## Equus caballus methionine sulfoxide reductase B2 (MSRB2)

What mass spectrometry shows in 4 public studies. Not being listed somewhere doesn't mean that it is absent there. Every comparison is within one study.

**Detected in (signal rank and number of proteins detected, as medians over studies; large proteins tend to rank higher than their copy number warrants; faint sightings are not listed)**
• left atrium	#950 of 3100 (3 studies, 940 to 1400)
• left ventricle	#1200 of 3600 (2 studies, 840 to 1500)
• right atrium	#1300 of 3900 (2 studies, 910 to 1800)
• right ventricle	#1500 of 4600 (1 study)
• superficial digital flexor tendon	#1900 of 4600 (1 study)
• deep digital flexor tendon	#2000 of 3900 (1 study)
• common digital extensor tendon	#2600 of 3800 (1 study)